**Mus musculus Spata2l Spermatogenesis-associated protein 2-like protein [Q8BNN1]**

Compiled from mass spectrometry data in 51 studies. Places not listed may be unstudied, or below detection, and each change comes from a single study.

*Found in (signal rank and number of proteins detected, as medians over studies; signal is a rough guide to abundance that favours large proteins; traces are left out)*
striatum | #1700 of 5400 (6 studies, 940 to 3100)
nucleus accumbens | #1800 of 3500 (2 studies, 870 to 2800)
cerebral cortex | #3100 of 6800 (6 studies, 2300 to 4900)
frontal cortex | #2600 of 4200 (1 study)
dentate gyrus | #2800 of 4700 (1 study)
prefrontal cortex | #3200 of 5700 (2 studies, 3100 to 3400)
hippocampus | #3500 of 6300 (14 studies, middle half 3100 to 3900)
brain | #3600 of 6700 (15 studies, middle half 3200 to 4200)
midbrain | #3500 of 5100 (1 study)
cortex | #4500 of 6700 (1 study)
thalamus | #5200 of 8800 (1 study)
liver | #7100 of 11000 (1 study)
kidney | #7300 of 11000 (1 study)

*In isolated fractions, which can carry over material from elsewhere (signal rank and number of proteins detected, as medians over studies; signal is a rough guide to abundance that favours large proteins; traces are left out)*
striatum synaptosomes, synaptosomes | #730 of 2500 (1 study)

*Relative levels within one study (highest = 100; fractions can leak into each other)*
brain 100, liver 33, kidney 31

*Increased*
4 weeks vs 1 week of age, in brain of C57BL/6J mice: 6.6× (n=9)

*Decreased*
IgE, IL-4 and IL-33 vs untreated, in cultured primary mouse mast cells: 1.5× (n=4)

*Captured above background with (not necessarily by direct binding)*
APEX2-CDK3 proximity labeling vs control AAV, in biotin-phenol proximity-labeled streptavidin pull-downs from AAV-infected primary mouse cortical neurons: quantified only in APEX2-CDK3 (n=3)
Homer1 intrabody-TurboID vs control TurboID, in biotinylated proteins captured from hippocampal CA1 pyramidal neurons of mice: 40× (n=4)

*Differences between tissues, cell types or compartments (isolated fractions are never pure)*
kidney vs brain, in Mus musculus: 3.3× lower (n=2)
liver vs brain, in Mus musculus: 3.1× lower (n=2)

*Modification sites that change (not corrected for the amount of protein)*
S329 phosphorylation (Q8BNN1): low dose SKF vs vehicle, in striatum of mice: quantified only in vehicle (n=4)